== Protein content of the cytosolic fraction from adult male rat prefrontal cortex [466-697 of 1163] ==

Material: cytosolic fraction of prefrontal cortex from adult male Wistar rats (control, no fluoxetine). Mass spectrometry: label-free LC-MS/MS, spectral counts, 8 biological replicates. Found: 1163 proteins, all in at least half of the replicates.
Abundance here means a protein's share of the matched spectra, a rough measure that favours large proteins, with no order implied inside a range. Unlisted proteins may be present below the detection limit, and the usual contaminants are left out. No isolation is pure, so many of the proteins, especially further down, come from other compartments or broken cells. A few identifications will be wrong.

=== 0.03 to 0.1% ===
Symbol,Name,Annotated in
A1i3/Mug1/Mug2,Alpha-1-inhibitor 3,secreted
Acp1,Low molecular weight phosphotyrosine protein phosphatase,cytoplasm
Acsbg1,Long-chain-fatty-acid--CoA ligase ACSBG1,cytoplasm and cytoplasmic vesicle
Adissp,Adipose-secreted signaling protein,secreted
Adprh,ADP-ribosylhydrolase ARH1,
Aip,AH receptor-interacting protein,cytoplasm
Ak3,"GTP:AMP phosphotransferase AK3, mitochondrial",mitochondrion
Akap5,A-kinase anchor protein 5,postsynaptic recycling endosome membrane and cell projection
Akr7a2,Aflatoxin B1 aldehyde reductase member 2,mitochondrion and Golgi
Alad,Delta-aminolevulinic acid dehydratase,cytoplasm and cytosol
Aldh1l1,Cytosolic 10-formyltetrahydrofolate dehydrogenase,cytoplasm and cytosol
Anp32a,Acidic leucine-rich nuclear phosphoprotein 32 family member A,nucleus and cytoplasm
Ap2s1,AP-2 complex subunit sigma,cell membrane and membrane
Apeh,Acylamino-acid-releasing enzyme,cytoplasm
App,Amyloid-beta precursor protein,cell membrane and membrane
Arcn1,Coatomer subunit delta,cytoplasm and Golgi
Arf4,ADP-ribosylation factor 4,Golgi and membrane
Arf5,ADP-ribosylation factor 5,Golgi and cytoplasm
Arfgap1,ADP-ribosylation factor GTPase-activating protein 1,cytoplasm and Golgi
Arl1,ADP-ribosylation factor-like protein 1,Golgi and membrane
Arpc5l,Actin-related protein 2/3 complex subunit 5-like protein,cytoplasm and cytoskeleton
Asl,Argininosuccinate lyase,
Atcay,Caytaxin,cell projection and axon
C3,Complement C3,secreted and cell surface
Cacna2d1/Cacna2d2,Voltage-dependent calcium channel subunit alpha-2/delta-1,membrane and cell membrane
Cadm4,Cell adhesion molecule 4,membrane
Camk1,Calcium/calmodulin-dependent protein kinase type 1,cytoplasm and nucleus
Capza1,F-actin-capping protein subunit alpha-1,cytoplasm and cytoskeleton
Cbs,Cystathionine beta-synthase,cytoplasm and nucleus
Cdc42/Rhoq,Cell division control protein 42 homolog,cell membrane and midbody
Cdk5,Cyclin-dependent kinase 5,cytoplasm and nucleus
Celf2,CUGBP Elav-like family member 2,nucleus and cytoplasm
Clic4,Chloride intracellular channel protein 4,cytoplasm and cytoskeleton
Cltb,Clathrin light chain B,cytoplasmic vesicle membrane and membrane
Cnn3,Calponin-3,
Cplx1,Complexin-1,cytoplasm and cytosol
Cpq,Carboxypeptidase Q,endoplasmic reticulum and Golgi
Crkl,Crk-like protein,
Cryl1,Lambda-crystallin homolog,cytoplasm
Csnk2b,Casein kinase II subunit beta,nucleus
Cst3,Cystatin-C,secreted
Cstb,Cystatin-B,cytoplasm
Cttn,Src substrate cortactin,cytoplasm and cytoskeleton
Cul3,Cullin-3,nucleus and Golgi
Cygb,Cytoglobin,cytoplasm and nucleus
Dclk1,Serine/threonine-protein kinase DCLK1,
Dcps,m7GpppX diphosphatase,cytoplasm and nucleus
Ddc,Aromatic-L-amino-acid decarboxylase,
Ddt,D-dopachrome decarboxylase,cytoplasm
Dlat,"Dihydrolipoyllysine-residue acetyltransferase component of pyruvate dehydrogenase complex, mitochondrial",mitochondrion
Dlg1,Disks large homolog 1,cell membrane and basolateral cell membrane
Dlst,"Dihydrolipoyllysine-residue succinyltransferase component of 2-oxoglutarate dehydrogenase complex, mitochondrial",mitochondrion and nucleus
Dynll2,"Dynein light chain 2, cytoplasmic",cytoplasm and cytoskeleton
Ech1,"Delta(3,5)-Delta(2,4)-dienoyl-CoA isomerase, mitochondrial",mitochondrion and peroxisome
Eci1,"Enoyl-CoA delta isomerase 1, mitochondrial",mitochondrion
Eci2,Enoyl-CoA delta isomerase 2,peroxisome and mitochondrion
Eif4h,Eukaryotic translation initiation factor 4H,cytoplasm and perinuclear region
Eif5,Eukaryotic translation initiation factor 5,cytoplasm
Enpp5,Ectonucleotide pyrophosphatase/phosphodiesterase family member 5,membrane
Epdr1,Mammalian ependymin-related protein 1,lysosome and secreted
Erp29,Endoplasmic reticulum resident protein 29,endoplasmic reticulum and melanosome
Fabp7,"Fatty acid-binding protein, brain",cytoplasm
Fahd1,"Oxaloacetate tautomerase FAHD1, mitochondrial",mitochondrion and cytoplasm
Fbxl16,F-box/LRR-repeat protein 16,
Fdxr,"NADPH:adrenodoxin oxidoreductase, mitochondrial",mitochondrion
Fhit,Bis(5'-adenosyl)-triphosphatase,cytoplasm and nucleus
Fis1,Mitochondrial fission 1 protein,mitochondrion and peroxisome
Gaa,Lysosomal alpha-glucosidase,lysosome
Gclc,Glutamate--cysteine ligase catalytic subunit,
Glrx3,Glutaredoxin-3,cytoplasm and cytosol
Gmfb,Glia maturation factor beta,
Gmpr,GMP reductase 1,
Gmps,GMP synthase [glutamine-hydrolyzing],cytoplasm and cytosol
Gnai2,Guanine nucleotide-binding protein G(i) subunit alpha-2,cytoplasm and cell membrane
Gnai3/Gnai1/Gnat3/…,Guanine nucleotide-binding protein G(i) subunit alpha-3,cytoplasm and cell membrane
Gnaq,Guanine nucleotide-binding protein G(q) subunit alpha,cell membrane and Golgi
Gnl1,Guanine nucleotide-binding protein-like 1,
Gps1,COP9 signalosome complex subunit 1,cytoplasm and nucleus
Gpt,Alanine aminotransferase 1,cytoplasm
Gpx1,Glutathione peroxidase 1,cytoplasm and mitochondrion
Gripap1,GRIP1-associated protein 1,early endosome membrane and recycling endosome membrane
Grpel1,"GrpE protein homolog 1, mitochondrial",mitochondrion
Gsk3a,Glycogen synthase kinase-3 alpha,
Gsr,Glutathione reductase,mitochondrion and cytoplasm
Gss,Glutathione synthetase,
Gsta4,Glutathione S-transferase alpha-4,cytoplasm
Gstt2,Glutathione S-transferase theta-2,cytoplasm and cytosol
Hdgf,Hepatoma-derived growth factor,nucleus and cytoplasm
Hgs,Hepatocyte growth factor-regulated tyrosine kinase substrate,cytoplasm and early endosome membrane
Hmgb1,High mobility group protein B1,nucleus and cytoplasm
Hmgcs1,"Hydroxymethylglutaryl-CoA synthase, cytoplasmic",cytoplasm
Hnrnpa3,Heterogeneous nuclear ribonucleoprotein A3,nucleus
Hnrnpd,Heterogeneous nuclear ribonucleoprotein D0,nucleus and cytoplasm
Hnrnph2,Heterogeneous nuclear ribonucleoprotein H2,nucleus and nucleoplasm
Ide,Insulin-degrading enzyme,cytoplasm and cytosol
Itih3,Inter-alpha-trypsin inhibitor heavy chain H3,secreted
Kras,GTPase KRas,cell membrane and endomembrane system
Kyat1,Kynurenine--oxoglutarate transaminase 1,cytoplasm and cytosol
Lasp1,LIM and SH3 domain protein 1,cytoplasm and cell cortex
Lgals1,Galectin-1,secreted and extracellular space
Lhpp,Phospholysine phosphohistidine inorganic pyrophosphate phosphatase,cytoplasm and nucleus
Lrpprc,"Leucine-rich PPR motif-containing protein, mitochondrial",mitochondrion and nucleus
Lsamp,Limbic system-associated membrane protein,cell membrane
Lypla2,Acyl-protein thioesterase 2,cytoplasm
Lztfl1,Leucine zipper transcription factor-like protein 1,cytoplasm
Mapk10,Mitogen-activated protein kinase 10,cytoplasm and membrane
Mapk3/Mapk6/Mapk4,Mitogen-activated protein kinase 3,cytoplasm and nucleus
Mapre1,Microtubule-associated protein RP/EB family member 1,cytoplasm and cytoskeleton
Mat1a/Mat2a,S-adenosylmethionine synthase isoform type-1,
Mat2b,Methionine adenosyltransferase 2 subunit beta,
Mbp,Myelin basic protein,myelin membrane
Mecr,"Enoyl-[acyl-carrier-protein] reductase, mitochondrial",mitochondrion and cytoplasm
Mri1,Methylthioribose-1-phosphate isomerase,cytoplasm and nucleus
Myg1,MYG1 exonuclease,nucleus and nucleoplasm
Nadk2,"NAD kinase 2, mitochondrial",mitochondrion
Nampt,Nicotinamide phosphoribosyltransferase,nucleus and cytoplasm
Nap1l1,Nucleosome assembly protein 1-like 1,nucleus and melanosome
Naxd,ATP-dependent (S)-NAD(P)H-hydrate dehydratase,mitochondrion
Naxe,NAD(P)H-hydrate epimerase,mitochondrion and secreted
Ncl,Nucleolin,nucleus and nucleolus
Ndrg4,Protein NDRG4,cytoplasm and cytosol
Ndufs1,"NADH-ubiquinone oxidoreductase 75 kDa subunit, mitochondrial",mitochondrion
Ndufv2,"NADH dehydrogenase [ubiquinone] flavoprotein 2, mitochondrial",mitochondrion
Necab1,N-terminal EF-hand calcium-binding protein 1,cytoplasm
Nptx1,Neuronal pentraxin-1,secreted and cytoplasmic vesicle
Nptxr,Neuronal pentraxin receptor,membrane
Nqo1,NAD(P)H dehydrogenase [quinone] 1,cytoplasm and cytosol
Ntm,Neurotrimin,cell membrane
Nucb2,Nucleobindin-2,Golgi and endoplasmic reticulum
Nudt2,Bis(5'-nucleosyl)-tetraphosphatase [asymmetrical],
Nudt3,Diphosphoinositol polyphosphate phosphohydrolase 1,cytoplasm and nucleus
Nudt9,"ADP-ribose pyrophosphatase, mitochondrial",mitochondrion
Nutf2,Nuclear transport factor 2,cytoplasm and cytosol
Ogt,UDP-N-acetylglucosamine--peptide N-acetylglucosaminyltransferase 110 kDa subunit,cytoplasm and nucleus
Opcml,Opioid-binding protein/cell adhesion molecule,cell membrane
Oscp1,Protein OSCP1,basal cell membrane
P11517,Hemoglobin subunit beta-2,
Pabpc1,Polyadenylate-binding protein 1,cytoplasm and stress granule
Pcsk1n,ProSAAS,secreted and Golgi
Pcyt2,Ethanolamine-phosphate cytidylyltransferase,
Pde1b,"Dual specificity calcium/calmodulin-dependent 3',5'-cyclic nucleotide phosphodiesterase 1B",cytoplasm and cytosol
Pdia4,Protein disulfide-isomerase A4,endoplasmic reticulum and melanosome
Pdia6,Protein disulfide-isomerase A6,endoplasmic reticulum and cell membrane
Pdk1,"[Pyruvate dehydrogenase (acetyl-transferring)] kinase isozyme 1, mitochondrial",mitochondrion
Pdk2,"[Pyruvate dehydrogenase (acetyl-transferring)] kinase isozyme 2, mitochondrial",mitochondrion
Pepd,Xaa-Pro dipeptidase,
Pfdn2,Prefoldin subunit 2,nucleus and cytoplasm
Pgp,Glycerol-3-phosphate phosphatase,
Picalm,Phosphatidylinositol-binding clathrin assembly protein,cell membrane and membrane
Pip4k2b,Phosphatidylinositol 5-phosphate 4-kinase type-2 beta,endoplasmic reticulum and cell membrane
Pip5k1c,Phosphatidylinositol 4-phosphate 5-kinase type-1 gamma,cell membrane and endomembrane system
Plaa,Phospholipase A-2-activating protein,nucleus and cytoplasm
Pld3,5'-3' exonuclease PLD3,endoplasmic reticulum and lysosome
Pnpo,Pyridoxine-5'-phosphate oxidase,
Ppm1f,Protein phosphatase 1F,
Ppt1,Palmitoyl-protein thioesterase 1,lysosome and secreted
Prkacb,cAMP-dependent protein kinase catalytic subunit beta,cytoplasm and cell membrane
Prkar1a/Prkar1b,cAMP-dependent protein kinase type I-alpha regulatory subunit,cell membrane
Psma3,Proteasome subunit alpha type-3,cytoplasm and nucleus
Psma4,Proteasome subunit alpha type-4,cytoplasm and nucleus
Psmb2,Proteasome subunit beta type-2,cytoplasm and nucleus
Psmb3,Proteasome subunit beta type-3,cytoplasm and nucleus
Psmb6,Proteasome subunit beta type-6,cytoplasm and nucleus
Psmb7,Proteasome subunit beta type-7,cytoplasm and nucleus
Psmc1,26S proteasome regulatory subunit 4,cytoplasm and nucleus
Psmc2,26S proteasome regulatory subunit 7,cytoplasm
Psmc3,26S proteasome regulatory subunit 6A,cytoplasm and nucleus
Psmc4,26S proteasome regulatory subunit 6B,cytoplasm and nucleus
Psmc5,26S proteasome regulatory subunit 8,cytoplasm and nucleus
Psmd1,26S proteasome non-ATPase regulatory subunit 1,
Psmd13,26S proteasome non-ATPase regulatory subunit 13,
Psme1,Proteasome activator complex subunit 1,
Ptges3,Prostaglandin E synthase 3,cytoplasm
Ptpn11,Tyrosine-protein phosphatase non-receptor type 11,cytoplasm
Puf60,Poly(U)-binding-splicing factor PUF60,nucleus
Pura,Transcriptional activator protein Pur-alpha,nucleus
Purb,Transcriptional regulator protein Pur-beta,nucleus
Rab1A,Ras-related protein Rab-1A,Golgi and endoplasmic reticulum
Rab3b,Ras-related protein Rab-3B,cell membrane and Golgi
Rab5a,Ras-related protein Rab-5A,cell membrane and early endosome membrane
Rala,Ras-related protein Ral-A,cell membrane and cleavage furrow
Rap1b,Ras-related protein Rap-1b,cell membrane and cytoplasm
Rbbp9,Serine hydrolase RBBP9,
Rexo2,"Oligoribonuclease, mitochondrial",mitochondrion and cytoplasm
Rgs7,Regulator of G-protein signaling 7,cytoplasm and cytosol
Rilpl1/Rilpl2,RILP-like protein 1,cytoplasm and cytosol
Rnh1,Ribonuclease inhibitor,cytoplasm and nucleus
Rock2/Rock1,Rho-associated protein kinase 2,cytoplasm and cell membrane
S100a1,Protein S100-A1,cytoplasm and sarcoplasmic reticulum
Scpep1,Retinoid-inducible serine carboxypeptidase,secreted
Selenbp1,Methanethiol oxidase,nucleus and cytoplasm
Septin9,Septin-9,cytoplasm and cytoskeleton
Serpina1,Alpha-1-antiproteinase,secreted
Set,Protein SET,cytoplasm and cytosol
Sgip1,SH3-containing GRB2-like protein 3-interacting protein 1,membrane and clathrin-coated pit
Sgta,Small glutamine-rich tetratricopeptide repeat-containing protein alpha,cytoplasm and nucleus
Sh3gl1,Endophilin-A2,cytoplasm and early endosome membrane
Sh3gl3,Endophilin-A3,cytoplasm and early endosome membrane
Sirt2,NAD-dependent protein deacetylase sirtuin-2,nucleus and cytoplasm
Snap25,Synaptosomal-associated protein 25,cytoplasm and perinuclear region
Spr,Sepiapterin reductase,cytoplasm
Sugt1,Protein SGT1 homolog,cytoplasm and nucleus
Sult4a1,Sulfotransferase 4A1,cytoplasm
Suox,"Sulfite oxidase, mitochondrial",mitochondrion
Syt1/Syt2/Syt5,Synaptotagmin-1,cytoplasmic vesicle and secretory vesicle membrane
Tagln2,Transgelin-2,
Tbca,Tubulin-specific chaperone A,cytoplasm and cytoskeleton
Them4,Acyl-coenzyme A thioesterase THEM4,cell membrane and cell projection
Thtpa,Thiamine-triphosphatase,cytoplasm
Thy1,Thy-1 membrane glycoprotein,cell membrane
Tmod2/Tmod1,Tropomodulin-2,cytoplasm and cytoskeleton
Tollip,Toll-interacting protein,cytoplasm and endosome
Tpd52l2,Tumor protein D54,
Tpm1,Tropomyosin alpha-1 chain,cytoplasm and cytoskeleton
Tpm4,Tropomyosin alpha-4 chain,cytoplasm and cytoskeleton
Tpt1,Translationally-controlled tumor protein,cytoplasm
Tsfm,"Elongation factor Ts, mitochondrial",mitochondrion
Tuba1b,Tubulin alpha-1B chain,cytoplasm and cytoskeleton
Tuba4a,Tubulin alpha-4A chain,cytoplasm and cytoskeleton
Twf1,Twinfilin-1,cytoplasm and cytoskeleton
Txn,Thioredoxin,nucleus and cytoplasm
Uba3,NEDD8-activating enzyme E1 catalytic subunit,
Uba5,Ubiquitin-like modifier-activating enzyme 5,cytoplasm and nucleus
Ube2z,Ubiquitin-conjugating enzyme E2 Z,cytoplasm and nucleus
Uggt1,UDP-glucose:glycoprotein glucosyltransferase 1,endoplasmic reticulum
Uqcrc1,"Cytochrome b-c1 complex subunit 1, mitochondrial",mitochondrion
Uso1,General vesicular transport factor p115,cytoplasm and cytosol
Usp7,Ubiquitin carboxyl-terminal hydrolase 7,nucleus and cytoplasm
Vars1,Valine--tRNA ligase,
Vcan,Versican core protein,secreted and extracellular space
Vps29,Vacuolar protein sorting-associated protein 29,cytoplasm and membrane
Wbp2,WW domain-binding protein 2,cytoplasm and nucleus